**CBX4 interaction partners in nuclear extracts of human diffuse midline glioma cells**

CBX4 is a chromobox protein of canonical Polycomb Repressive Complex 1 (cPRC1) and also acts as a SUMO E3 ligase. In H3K27M diffuse midline glioma, CBX4-containing cPRC1 is proposed to drive oncogenic gene repression downstream of H3K27me3. CBX4 was immunoprecipitated from nuclear extracts of these tumour cells and compared with the same procedure on parental cells.

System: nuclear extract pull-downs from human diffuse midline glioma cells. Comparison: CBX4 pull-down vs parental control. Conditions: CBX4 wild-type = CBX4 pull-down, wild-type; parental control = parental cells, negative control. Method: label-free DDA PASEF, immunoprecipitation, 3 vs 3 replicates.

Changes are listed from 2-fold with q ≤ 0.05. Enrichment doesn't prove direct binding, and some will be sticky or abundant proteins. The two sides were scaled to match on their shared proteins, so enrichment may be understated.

Of 797 proteins tested, 4 were enriched.

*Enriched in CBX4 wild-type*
- CBX4, E3 SUMO-protein ligase CBX4 [220x, q=4e-05]
- PHC2, Polyhomeotic-like protein 2 [15x, q=0.01]
- RNF2, E3 ubiquitin-protein ligase RING2 [6.9x, q=0.005]
- RING1, E3 ubiquitin-protein ligase RING1 [6.9x, q=0.01]

The cPRC1 core co-purifies with CBX4: the polyhomeotic protein PHC2 and the two RING-type ubiquitin ligases RNF2 and RING1, which monoubiquitylate histone H2A. This fits a stable canonical PRC1 assembly.